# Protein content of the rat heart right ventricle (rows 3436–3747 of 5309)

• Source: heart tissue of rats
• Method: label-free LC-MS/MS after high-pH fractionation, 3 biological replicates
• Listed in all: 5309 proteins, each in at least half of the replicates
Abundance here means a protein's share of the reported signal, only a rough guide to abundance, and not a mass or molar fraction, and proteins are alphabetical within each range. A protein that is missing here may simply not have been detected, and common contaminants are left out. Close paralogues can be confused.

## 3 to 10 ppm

| symbol | accession | protein |
| --- | --- | --- |
| "SEPT6" | ENSRNOP00000023562 | membrane-associated ring finger (C3HC4) 5 |
| Abcb1a | ENSRNOP00000011166 | ATP-binding cassette, sub-family B (MDR/TAP), member 1A |
| Abcc4 | ENSRNOP00000033826 | ATP-binding cassette, subfamily C (CFTR/MRP), member 4 |
| Abhd12 | Q6AYT7 | Lysophosphatidylserine lipase ABHD12 |
| Acp2 | ENSRNOP00000018620 | acid phosphatase 2, lysosomal |
| Acss3 | ENSRNOP00000062459 | acyl-CoA synthetase short-chain family member 3 |
| Acy3 | Q5M876 | N-acyl-aromatic-L-amino acid amidohydrolase (carboxylate-forming) |
| Adck1 | ENSRNOP00000016962 | aarF domain containing kinase 1 |
| Adprh | Q02589 | ADP-ribosylhydrolase ARH1 |
| Agps | ENSRNOP00000002111 | alkylglycerone phosphate synthase |
| Akt1s1 | ENSRNOP00000027478 | AKT1 substrate 1 (proline-rich) |
| Amt | ENSRNOP00000066155 | aminomethyltransferase |
| Anapc7 | ENSRNOP00000001729 | anaphase promoting complex subunit 7 |
| Ankrd13a | ENSRNOP00000001595 | ankyrin repeat domain 13a |
| Apbb1 | ENSRNOP00000024402 | amyloid beta (A4) precursor protein-binding, family B, member 1 (Fe65) |
| Apon | ENSRNOP00000040341 | apolipoprotein N |
| Araf | P14056 | Serine/threonine-protein kinase A-Raf |
| Arglu1 | Q5BJT0 | Arginine and glutamate-rich protein 1 |
| Arhgap21 | ENSRNOP00000060787 | Rho GTPase activating protein 21 |
| Arhgef15 | ENSRNOP00000060721 | Rho guanine nucleotide exchange factor (GEF) 15 |
| Arhgef18 | ENSRNOP00000062255 | rho/rac guanine nucleotide exchange factor (GEF) 18 |
| Arid1a | ENSRNOP00000009173 | AT rich interactive domain 1A (SWI-like) |
| Arl8a | ENSRNOP00000008163 | ADP-ribosylation factor-like 8A |
| Atrn | ENSRNOP00000028847 | attractin |
| Brk1 | ENSRNOP00000013600 | BRICK1, SCAR/WAVE actin-nucleating complex subunit |
| Bub3 | ENSRNOP00000028020 | Uncharacterized protein |
| C1qb | ENSRNOP00000017060 | complement component 1, q subcomponent, B chain |
| C1qc | ENSRNOP00000017065 | complement component 1, q subcomponent, C chain |
| C1r | ENSRNOP00000052903 | complement component 1, r subcomponent |
| C1s | ENSRNOP00000016330 | complement component 1, s subcomponent |
| Cadm3 | ENSRNOP00000004613 | cell adhesion molecule 3 |
| Cadps | ENSRNOP00000012153 | Ca++-dependent secretion activator |
| Card19 | ENSRNOP00000022203 | similar to RIKEN cDNA 1110007C09 |
| Caskin2 | ENSRNOP00000005942 | cask-interacting protein 2 |
| Ccdc43 | ENSRNOP00000003685 | coiled-coil domain containing 43 |
| Cd38 | Q64244 | ADP-ribosyl cyclase/cyclic ADP-ribose hydrolase 1 |
| Cdc42bpa | ENSRNOP00000003837 | CDC42 binding protein kinase alpha |
| Cdkn1b | ENSRNOP00000050173 | cyclin-dependent kinase inhibitor 1B |
| Chchd7 | ENSRNOP00000045588 | coiled-coil-helix-coiled-coil-helix domain containing 7 |
| Chmp7 | ENSRNOP00000023318 | charged multivesicular body protein 7 |
| Clptm1 | ENSRNOP00000024779 | cleft lip and palate associated transmembrane protein 1 |
| Cnn2 | ENSRNOP00000063042 | calponin 2 |
| Cnrip1 | Q5M7A7 | CB1 cannabinoid receptor-interacting protein 1 |
| Cog1 | ENSRNOP00000003804 | component of oligomeric golgi complex 1 |
| Col4a3bp | ENSRNOP00000021549 | collagen, type IV, alpha 3 (Goodpasture antigen) binding protein |
| Commd10 | ENSRNOP00000005260 | COMM domain containing 10 |
| Commd2 | ENSRNOP00000022778 | COMM domain containing 2 |
| Commd4 | ENSRNOP00000061735 | COMM domain containing 4 |
| Commd8 | ENSRNOP00000056274 | COMM domain containing 8 |
| Coq4 | ENSRNOP00000038869 | coenzyme Q4 |
| Cox10 | ENSRNOP00000029439 | similar to COX10 homolog, cytochrome c oxidase assembly protein, heme A: farnesyltransferase |
| Cox14 | ENSRNOP00000035841 | cytochrome c oxidase assembly protein 14 |
| Cox19 | ENSRNOP00000064079 | cytochrome c oxidase assembly homolog 19 (S. cerevisiae) |
| Cpn1 | Q9EQV8 | Carboxypeptidase N catalytic chain |
| Crbn | Q56AP7 | Protein cereblon |
| Ctbp2 | Q9EQH5 | C-terminal-binding protein 2 |
| Cwf19l1 | ENSRNOP00000017202 | CWF19-like 1, cell cycle control (S. pombe) |
| Dad1 | ENSRNOP00000012233 | defender against cell death 1 |
| Dctn5 | ENSRNOP00000024367 | dynactin 5 (p25) |
| Dcun1d1 | ENSRNOP00000059805 | DCN1, defective in cullin neddylation 1, domain containing 1 |
| Ddc | ENSRNOP00000064520 | dopa decarboxylase (aromatic L-amino acid decarboxylase) |
| Ddhd1 | ENSRNOP00000035399 | DDHD domain containing 1 |
| Dhx29 | ENSRNOP00000013854 | DEAH (Asp-Glu-Ala-His) box polypeptide 29 |
| Dnajb5 | ENSRNOP00000000142 | DnaJ (Hsp40) homolog, subfamily B, member 5 |
| Dph6 | ENSRNOP00000053362 | diphthamine biosynthesis 6 |
| Dynlt3 | ENSRNOP00000004808 | dynein light chain Tctex-type 3 |
| Dyrk1a | Q63470 | Dual specificity tyrosine-phosphorylation-regulated kinase 1A |
| Eif4e3 | ENSRNOP00000013719 | eukaryotic translation initiation factor 4E family member 3 |
| Eif4ebp1 | ENSRNOP00000016885 | eukaryotic translation initiation factor 4E binding protein 1 |
| Eif4ebp2 | ENSRNOP00000000671 | eukaryotic translation initiation factor 4E binding protein 2 |
| Elmo1 | ENSRNOP00000064837 | engulfment and cell motility 1 |
| Emilin1 | ENSRNOP00000010932 | elastin microfibril interfacer 1 |
| ENSRNOG00000026887 | ENSRNOP00000049662 | Uncharacterized protein |
| ENSRNOG00000049795 | ENSRNOP00000067049 | Uncharacterized protein |
| Entpd5 | ENSRNOP00000041026 | ectonucleoside triphosphate diphosphohydrolase 5 |
| Epn2 | ENSRNOP00000039386 | epsin 2 |
| Esrra | ENSRNOP00000028697 | estrogen related receptor, alpha |
| F10 | ENSRNOP00000026677 | coagulation factor X |
| Fads3 | ENSRNOP00000027693 | fatty acid desaturase 3 |
| Fam96b | ENSRNOP00000015811 | family with sequence similarity 96, member B |
| Fbxo30 | Q5XI67 | F-box only protein 30 |
| Fem1a | ENSRNOP00000067295 | fem-1 homolog a (C. elegans) |
| Fggy | ENSRNOP00000011767 | FGGY carbohydrate kinase domain containing |
| Fgl2 | ENSRNOP00000017232 | fibrinogen-like 2 |
| Fhl3 | ENSRNOP00000010007 | four and a half LIM domains 3 |
| Fitm2 | ENSRNOP00000032048 | fat storage-inducing transmembrane protein 2 |
| Fmnl3 | ENSRNOP00000029590 | formin-like 3 |
| Frmd5 | ENSRNOP00000043316 | FERM domain containing 5 |
| Fyb1 | D3ZIE4 | FYN-binding protein 1 |
| G4 | Q6MG51 | Uncharacterized protein C6orf47 homolog |
| Gab1 | ENSRNOP00000024390 | GRB2-associated binding protein 1 |
| Gabarapl2 | P60522 | Gamma-aminobutyric acid receptor-associated protein-like 2 |
| Gamt | ENSRNOP00000036927 | guanidinoacetate N-methyltransferase |
| Gatad2b | ENSRNOP00000021502 | GATA zinc finger domain containing 2B |
| Get4 | ENSRNOP00000001745 | golgi to ER traffic protein 4 homolog (S. cerevisiae) |
| Gga3 | ENSRNOP00000060463 | golgi associated, gamma adaptin ear containing, ARF binding protein 3 |
| Glipr2 | ENSRNOP00000019916 | GLI pathogenesis-related 2 |
| Gm2a | ENSRNOP00000015804 | GM2 ganglioside activator |
| Gnai3 | ENSRNOP00000026710 | guanine nucleotide binding protein (G protein), alpha inhibiting activity polypeptide 3 |
| Gng10 | ENSRNOP00000020707 | guanine nucleotide binding protein (G protein), gamma 10 |
| Gnl1 | ENSRNOP00000045697 | guanine nucleotide binding protein-like 1 |
| Gns | ENSRNOP00000062823 | glucosamine (N-acetyl)-6-sulfatase |
| Gp1bb | Q9JJM7 | Platelet glycoprotein Ib beta chain |
| Gp1bb | ENSRNOP00000039995 | glycoprotein Ib (platelet), beta polypeptide |
| Gpx7 | ENSRNOP00000013913 | glutathione peroxidase 7 |
| H1fx | ENSRNOP00000032882 | H1 histone family, member X |
| Habp4 | A1L1K8 | Intracellular hyaluronan-binding protein 4 |
| Hacd3 | ENSRNOP00000045049 | hypothetical protein LOC100365676 |
| Hat1 | Q5M939 | Histone acetyltransferase type B catalytic subunit |
| Hdgfrp2 | ENSRNOP00000064555 | hepatoma-derived growth factor-related protein 2 |
| Hexa | ENSRNOP00000013747 | hexosaminidase A |
| Hopx | ENSRNOP00000044357 | HOP homeobox |
| Hsbp1 | ENSRNOP00000019443 | heat shock factor binding protein 1 |
| Hsd11b1 | ENSRNOP00000050581 | hydroxysteroid 11-beta dehydrogenase 1 |
| Hspa14 | Q6AYB4 | Heat shock 70 kDa protein 14 |
| Htt | ENSRNOP00000054971 | huntingtin |
| Icoslg | ENSRNOP00000031382 | inducible T-cell co-stimulator ligand |
| Ifit3 | ENSRNOP00000033267 | interferon-induced protein with tetratricopeptide repeats 3 |
| Igfbp5 | P24594 | Insulin-like growth factor-binding protein 5 |
| Ighmbp2 | ENSRNOP00000018487 | immunoglobulin mu binding protein 2 |
| Igsf3 | ENSRNOP00000018894 | immunoglobulin superfamily, member 3 |
| Ikbkg | ENSRNOP00000053114 | inhibitor of kappa light polypeptide gene enhancer in B-cells, kinase gamma |
| Il1rap | ENSRNOP00000051260 | interleukin 1 receptor accessory protein |
| Ilkap | ENSRNOP00000027295 | integrin-linked kinase-associated serine/threonine phosphatase |
| Impact | ENSRNOP00000064200 | imprinted and ancient |
| Inpp4a | ENSRNOP00000024330 | inositol polyphosphate-4-phosphatase, type I |
| Insr | ENSRNOP00000060141 | insulin receptor |
| Irf2bp1 | ENSRNOP00000019075 | interferon regulatory factor 2 binding protein 1 |
| Ivns1abp | ENSRNOP00000003558 | influenza virus NS1A binding protein |
| Jagn1 | Q4KM64 | Protein jagunal homolog 1 |
| Jpt2 | Q5BK20 | Jupiter microtubule associated homolog 2 |
| Kalrn | ENSRNOP00000039072 | kalirin, RhoGEF kinase |
| Kcnj11 | P70673 | ATP-sensitive inward rectifier potassium channel 11 |
| Kif2a | ENSRNOP00000019225 | kinesin heavy chain member 2A |
| Kras | ENSRNOP00000012588 | Kirsten rat sarcoma viral oncogene |
| Lage3 | ENSRNOP00000053152 | L antigen family, member 3 |
| Lepre1 | ENSRNOP00000010395 | leucine proline-enriched proteoglycan (leprecan) 1 |
| Lipa | ENSRNOP00000025845 | lipase A, lysosomal acid, cholesterol esterase |
| LOC691083 | ENSRNOP00000017952 | hypothetical protein LOC691083 |
| Lrrc20 | ENSRNOP00000000676 | leucine rich repeat containing 20 |
| Lsm12 | ENSRNOP00000028368 | LSM12 homolog (S. cerevisiae) |
| Lyz2 | ENSRNOP00000007747 | lysozyme C type 2 |
| Magt1 | ENSRNOP00000062502 | magnesium transporter 1 |
| Map4k5 | ENSRNOP00000006705 | mitogen-activated protein kinase kinase kinase kinase 5 |
| Mast4 | ENSRNOP00000067460 | microtubule associated serine/threonine kinase family member 4 |
| Mbl1 | P19999 | Mannose-binding protein A |
| Mcc | ENSRNOP00000015172 | mutated in colorectal cancers |
| Metap1d | ENSRNOP00000002081 | methionyl aminopeptidase type 1D (mitochondrial) |
| Mrpl34 | ENSRNOP00000023579 | mitochondrial ribosomal protein L34 |
| Mt-atp6 | P05504 | ATP synthase F(0) complex subunit a |
| Mtg1 | ENSRNOP00000025574 | mitochondrial ribosome-associated GTPase 1 |
| Mtmr9 | ENSRNOP00000015452 | myotubularin related protein 9 |
| Mtus2 | ENSRNOP00000060535 | microtubule associated tumor suppressor candidate 2 |
| Mustn1 | Q80XX4 | Musculoskeletal embryonic nuclear protein 1 |
| Mx2 | ENSRNOP00000002695 | myxovirus (influenza virus) resistance 2 |
| Naa30 | ENSRNOP00000020074 | N(alpha)-acetyltransferase 30, NatC catalytic subunit |
| Nck1 | ENSRNOP00000020330 | NCK adaptor protein 1 |
| Ncstn | Q8CGU6 | Nicastrin |
| Nemf | ENSRNOP00000030552 | nuclear export mediator factor |
| Nfia | ENSRNOP00000004017 | nuclear factor I/A |
| Nmd3 | ENSRNOP00000012417 | NMD3 ribosome export adaptor |
| Npr3 | ENSRNOP00000025966 | natriuretic peptide receptor 3 |
| Ntn1 | ENSRNOP00000005255 | netrin 1 |
| Nubp1 | ENSRNOP00000003479 | nucleotide binding protein 1 |
| Nubpl | ENSRNOP00000029049 | nucleotide binding protein-like |
| Nudt18 | Q641Y7 | 8-oxo-dGDP phosphatase NUDT18 |
| Nufip2 | ENSRNOP00000031472 | similar to 82-kD FMRP Interacting Protein |
| Nup153 | ENSRNOP00000001979 | nucleoporin 153 |
| Nup35 | ENSRNOP00000012628 | nucleoporin 35 |
| Osbpl9 | ENSRNOP00000063374 | oxysterol binding protein-like 9 |
| Ovca2 | ENSRNOP00000004150 | ovarian tumor suppressor candidate 2 |
| Pard3b | ENSRNOP00000039831 | par-3 family cell polarity regulator beta |
| Pbdc1 | ENSRNOP00000003667 | polysaccharide biosynthesis domain containing 1 |
| Pcnt | ENSRNOP00000039329 | pericentrin |
| Pdcl3 | ENSRNOP00000017882 | phosducin-like 3 |
| Pddc1 | ENSRNOP00000065958 | Parkinson disease 7 domain containing 1 |
| Pdia5 | Q5I0H9 | Protein disulfide-isomerase A5 |
| Pds5a | ENSRNOP00000003437 | PDS5, regulator of cohesion maintenance, homolog A (S. cerevisiae) |
| Pex1 | ENSRNOP00000032605 | peroxisomal biogenesis factor 1 |
| Pfdn4 | ENSRNOP00000064706 | prefoldin subunit 4 |
| Pggt1b | P53610 | Geranylgeranyl transferase type-1 subunit beta |
| Pgrmc1 | P70580 | Membrane-associated progesterone receptor component 1 |
| Pik3r4 | P0C0R5 | Phosphoinositide 3-kinase regulatory subunit 4 |
| Pip4k2c | ENSRNOP00000061758 | phosphatidylinositol-5-phosphate 4-kinase, type II, gamma |
| Pitpnm2 | ENSRNOP00000041143 | phosphatidylinositol transfer protein, membrane-associated 2 |
| Pklr | P12928 | Pyruvate kinase PKLR |
| Plod3 | Q5U367 | Multifunctional procollagen lysine hydroxylase and glycosyltransferase LH3 |
| Plxnb1 | ENSRNOP00000048230 | plexin B1 |
| Pm20d1 | ENSRNOP00000009838 | peptidase M20 domain containing 1 |
| Pml | ENSRNOP00000042091 | promyelocytic leukemia |
| Polr2e | ENSRNOP00000018169 | polymerase (RNA) II (DNA directed) polypeptide E |
| Ppfia1 | ENSRNOP00000032648 | protein tyrosine phosphatase, receptor type, f polypeptide (PTPRF), interacting protein (liprin), alpha 1 |
| Ppic | ENSRNOP00000023485 | peptidylprolyl isomerase C |
| Ppm1e | Q80Z30 | Protein phosphatase 1E |
| Ppm1l | ENSRNOP00000064781 | protein phosphatase, Mg2+/Mn2+ dependent, 1L |
| Ppp1r11 | ENSRNOP00000001013 | protein phosphatase 1, regulatory (inhibitor) subunit 11 |
| Ppp1r14b | ENSRNOP00000040750 | protein phosphatase 1, regulatory (inhibitor) subunit 14B |
| Ppp1r37 | B2RYF1 | Protein phosphatase 1 regulatory subunit 37 |
| Ppp3cb | ENSRNOP00000010476 | protein phosphatase 3, catalytic subunit, beta isozyme |
| Prorsd1 | ENSRNOP00000005504 | prolyl-tRNA synthetase associated domain containing 1 |
| Pros1 | ENSRNOP00000064737 | protein S (alpha) |
| Prpf4 | ENSRNOP00000019910 | pre-mRNA processing factor 4 |
| Prpf4b | ENSRNOP00000022902 | pre-mRNA processing factor 4B |
| Prrc2b | ENSRNOP00000063117 | proline-rich coiled-coil 2B |
| Prtfdc1 | ENSRNOP00000037534 | phosphoribosyl transferase domain containing 1 |
| Psmb8 | ENSRNOP00000000528 | proteasome (prosome, macropain) subunit, beta type, 8 |
| Psme3 | ENSRNOP00000027957 | proteasome (prosome, macropain) activator subunit 3 (Psme3), mRNA |
| Ptcd2 | ENSRNOP00000033932 | pentatricopeptide repeat domain 2 |
| Ptgs1 | ENSRNOP00000010218 | prostaglandin-endoperoxide synthase 1 |
| Ptp4a2 | Q6P9X4 | Protein tyrosine phosphatase type IVA 2 |
| Ptpra | ENSRNOP00000052657 | protein tyrosine phosphatase, receptor type, A |
| Ptrhd1 | ENSRNOP00000005402 | peptidyl-tRNA hydrolase domain containing 1 |
| Rab31 | ENSRNOP00000063486 | RAB31, member RAS oncogene family |
| Rabep2 | ENSRNOP00000025043 | rabaptin, RAB GTPase binding effector protein 2 |
| Rad21 | ENSRNOP00000006209 | RAD21 homolog (S. pombe) |
| Rad50 | ENSRNOP00000062378 | RAD50 homolog (S. cerevisiae) |
| Raf1 | ENSRNOP00000013831 | v-raf-leukemia viral oncogene 1 |
| Rars2 | ENSRNOP00000011687 | arginyl-tRNA synthetase 2, mitochondrial |
| Rasal2 | ENSRNOP00000033372 | RAS protein activator like 2 |
| Raver1 | Q5XI28 | Ribonucleoprotein PTB-binding 1 |
| Rb1cc1 | ENSRNOP00000060201 | RB1-inducible coiled-coil 1 |
| Rbfox2 | A1A5R1 | RNA binding protein fox-1 homolog 2 |
| Rbm15 | ENSRNOP00000064073 | RNA binding motif protein 15 |
| Rbm26 | ENSRNOP00000013255 | RNA binding motif protein 26 |
| Rbms2 | ENSRNOP00000043168 | RNA binding motif, single stranded interacting protein 2 |
| Rcc2 | ENSRNOP00000008940 | regulator of chromosome condensation 2 |
| Rdh11 | ENSRNOP00000040233 | retinol dehydrogenase 11 (all-trans/9-cis/11-cis) |
| Recql | Q6AYJ1 | ATP-dependent DNA helicase Q1 |
| Reep6 | Q5XI60 | Receptor expression-enhancing protein 6 |
| Rftn1 | ENSRNOP00000015210 | raftlin lipid raft linker 1 |
| RGD1305938 | ENSRNOP00000020829 | similar to expressed sequence AW549877 |
| RGD1307235 | ENSRNOP00000020892 | similar to RIKEN cDNA 2310035C23 |
| RGD1309258 | ENSRNOP00000064140 | vacuolar protein sorting-associated protein 37C-like |
| RGD1309362 | ENSRNOP00000066606 | interferon-inducible GTPase 1-like |
| RGD1311527 | ENSRNOP00000067873 | methionine--tRNA ligase, mitochondrial-like |
| RGD1566265 | ENSRNOP00000003188 | similar to RIKEN cDNA 2610002M06 |
| Rgl2 | ENSRNOP00000000554 | ral guanine nucleotide dissociation stimulator-like 2 |
| Rgn | Q03336 | Regucalcin |
| Rnase4 | O55004 | Ribonuclease 4 |
| Rps6ka5 | ENSRNOP00000063163 | ribosomal protein S6 kinase, polypeptide 5 |
| Rptor | ENSRNOP00000005337 | regulatory associated protein of MTOR, complex 1 |
| RragB | Q63487 | Ras-related GTP-binding protein B |
| Rwdd1 | ENSRNOP00000062656 | RWD domain containing 1 |
| Scly | Q68FT9 | Selenocysteine lyase |
| Scoc | ENSRNOP00000005124 | short coiled-coil protein |
| Sec11a | ENSRNOP00000015218 | SEC11 homolog A (S. cerevisiae) |
| Sec24a | ENSRNOP00000006356 | SEC24 family member A |
| Sec31b | ENSRNOP00000038038 | SEC31 homolog B (S. cerevisiae) |
| Sec62 | ENSRNOP00000012240 | SEC62 homolog (S. cerevisiae) |
| Sema7a | ENSRNOP00000010620 | semaphorin 7A, GPI membrane anchor |
| Serac1 | ENSRNOP00000057269 | serine active site containing 1 |
| Sfxn1 | ENSRNOP00000024707 | sideroflexin 1 |
| Slc25a1 | ENSRNOP00000000306 | solute carrier family 25 (mitochondrial carrier, citrate transporter), member 1 |
| Slfn5 | ENSRNOP00000068432 | schlafen family member 5 |
| Smarcd2 | ENSRNOP00000014508 | SWI/SNF related, matrix associated, actin dependent regulator of chromatin, subfamily d, member 2 |
| Smim8 | ENSRNOP00000031561 | small integral membrane protein 8 |
| Smpdl3b | ENSRNOP00000062762 | sphingomyelin phosphodiesterase, acid-like 3B |
| Snrnp40 | ENSRNOP00000016325 | small nuclear ribonucleoprotein 40 (U5) |
| Snrpb2 | ENSRNOP00000006900 | small nuclear ribonucleoprotein polypeptide B |
| Snx18 | ENSRNOP00000063122 | sorting nexin 18 |
| Snx4 | ENSRNOP00000002432 | sorting nexin 4 |
| Snx7 | ENSRNOP00000022947 | sorting nexin 7 |
| Sos1 | ENSRNOP00000009359 | Son of sevenless homolog 1 (Drosophila) |
| Srrm1 | ENSRNOP00000052955 | serine/arginine repetitive matrix 1 |
| Srsf11 | ENSRNOP00000043202 | serine/arginine-rich splicing factor 11 |
| Sssca1 | ENSRNOP00000017034 | Sjogren syndrome/scleroderma autoantigen 1 |
| Stambp | Q8R424 | STAM-binding protein |
| Stat6 | ENSRNOP00000034983 | signal transducer and activator of transcription 6, interleukin-4 induced |
| Stk11 | D4AE59 | Serine/threonine-protein kinase STK11 |
| Stk3 | ENSRNOP00000062778 | serine/threonine kinase 3 |
| Stx18 | ENSRNOP00000008410 | syntaxin 18 |
| Stx2 | ENSRNOP00000001242 | syntaxin 2 |
| Stxbp6 | ENSRNOP00000005618 | syntaxin binding protein 6 (amisyn) |
| Taok1 | ENSRNOP00000021368 | TAO kinase 1 |
| Tax1bp1 | Q66HA4 | Tax1-binding protein 1 homolog |
| Taz | ENSRNOP00000053130 | tafazzin |
| Tbc1d5 | ENSRNOP00000014171 | TBC1 domain family, member 5 |
| Tdrd3 | ENSRNOP00000012440 | tudor domain containing 3 |
| Timp3 | ENSRNOP00000005746 | TIMP metallopeptidase inhibitor 3 |
| Tma7 | ENSRNOP00000065251 | translational machinery associated 7 homolog |
| Tmbim6 | ENSRNOP00000048834 | transmembrane BAX inhibitor motif containing 6 |
| Tmed2 | Q63524 | Transmembrane emp24 domain-containing protein 2 |
| Tmem120a | ENSRNOP00000001960 | transmembrane protein 120A |
| Tmem177 | Q4KM93 | Transmembrane protein 177 |
| Tmem70 | ENSRNOP00000008680 | transmembrane protein 70 |
| Tomm40l | A4F267 | Mitochondrial import receptor subunit TOM40B |
| Tp53bp1 | ENSRNOP00000019025 | tumor protein p53 binding protein 1 |
| Trim21 | ENSRNOP00000024992 | tripartite motif-containing 21 |
| Txlna | ENSRNOP00000064617 | taxilin alpha |
| U2surp | ENSRNOP00000048365 | U2 snRNP-associated SURP domain containing |
| Ubap2 | ENSRNOP00000015920 | ubiquitin-associated protein 2 |
| Ube2b | ENSRNOP00000016742 | ubiquitin-conjugating enzyme E2B |
| Ubfd1 | ENSRNOP00000025072 | ubiquitin family domain containing 1 |
| Ubr2 | ENSRNOP00000021158 | ubiquitin protein ligase E3 component n-recognin 2 |
| Ubtf | P25977 | Nucleolar transcription factor 1 |
| Uqcc3 | P0CD94 | Ubiquinol-cytochrome-c reductase complex assembly factor 3 |
| Uros | ENSRNOP00000024278 | uroporphyrinogen III synthase |
| Usp39 | ENSRNOP00000015563 | ubiquitin specific peptidase 39 |
| Usp40 | ENSRNOP00000060806 | ubiquitin carboxyl-terminal hydrolase 40-like |
| Vcpip1 | Q8CF97 | Deubiquitinating protein VCPIP1 |
| Vps18 | ENSRNOP00000018717 | vacuolar protein sorting 18 homolog (S. cerevisiae) |
| Vps33b | Q63616 | Vacuolar protein sorting-associated protein 33B |
| Vps41 | ENSRNOP00000063448 | vacuolar protein sorting 41 homolog (S. cerevisiae) |
| Vps51 | ENSRNOP00000028495 | vacuolar protein sorting 51 homolog (S. cerevisiae) |
| Vps52 | O55166 | Vacuolar protein sorting-associated protein 52 homolog |
| Wbp11 | Q5PQQ2 | WW domain-binding protein 11 |
| Wdr13 | ENSRNOP00000007464 | WD repeat domain 13 |
| Wdr24 | ENSRNOP00000026697 | WD repeat domain 24 |
| Wdsub1 | ENSRNOP00000008168 | WD repeat, sterile alpha motif and U-box domain containing 1 |
| Yes1 | ENSRNOP00000053093 | Yamaguchi sarcoma viral (v-yes) oncogene homolog 1 |
| Zmpste24 | ENSRNOP00000016410 | zinc metallopeptidase STE24 |
| Zzef1 | ENSRNOP00000031588 | zinc finger, ZZ-type with EF hand domain 1 |